# Methyl-accepting chemotaxis protein TlpB (tlpB), Bacillus subtilis

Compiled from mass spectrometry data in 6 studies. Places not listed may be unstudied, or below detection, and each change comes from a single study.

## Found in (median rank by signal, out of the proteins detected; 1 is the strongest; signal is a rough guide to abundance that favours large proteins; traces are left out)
- pellicle biofilm; rank 780 of 2500 (1 study)
- cultured cells; rank 1100 of 1700 (4 studies, 790 to 1300)

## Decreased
- Bacillus subtilis PY79 wild-type cells | 3% ethanol (60 min) vs untreated | 1.8× (n=3)
- Bacillus subtilis PY79 cells with clean deletion of rsbRA-rsbS and all other stressosome components | 3% ethanol (60 min) vs untreated, in stressosome deletion strain | quantified only in Deletion untreated (n=3)
- Bacillus subtilis PY79 cells with stop codons in rsbRA and rsbS and deletion of other stressosome components | 3% ethanol (60 min) vs untreated, in rsbRA/rsbS stop-codon strain | quantified only in Stop untreated (n=3)
- pellicle biofilm of Bacillus subtilis NCIB 3610 | 20 h vs 8 h of biofilm growth | 4.4× (n=3)
- pellicle biofilm of Bacillus subtilis NCIB 3610 | 32 h vs 8 h of biofilm growth | 8.8× (n=3)